Rattus norvegicus Cep55 (Centrosomal protein of 55 kDa) [Q4V7C8]

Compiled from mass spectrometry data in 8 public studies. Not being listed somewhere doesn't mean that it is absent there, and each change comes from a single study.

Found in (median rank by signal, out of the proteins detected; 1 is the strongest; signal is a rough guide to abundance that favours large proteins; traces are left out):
* testis: #1100 of 2900 (2 studies, 900 to 1300)
* spermatocytes: #1900 of 4300 (1 study)
* spermatids: #1900 of 4200 (1 study)
* INS-1 832/13 cells: #2000 of 3200 (1 study)
* astrocytes: #2500 of 3700 (1 study)
* primitive heart tube: #4300 of 7100 (1 study)
* INS-1E cells: #6900 of 10000 (1 study)

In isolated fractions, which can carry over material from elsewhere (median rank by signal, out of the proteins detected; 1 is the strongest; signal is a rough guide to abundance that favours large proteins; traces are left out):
* spermatids, manchette: #130 of 1700 (1 study)

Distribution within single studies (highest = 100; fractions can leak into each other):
* liver 100, kidney 34, testis 17

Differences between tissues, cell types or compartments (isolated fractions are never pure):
* Rattus norvegicus | kidney vs lung | quantified only in kidney (n=8, technical repeats)
* Rattus norvegicus | liver vs brain | quantified only in liver (n=8, technical repeats)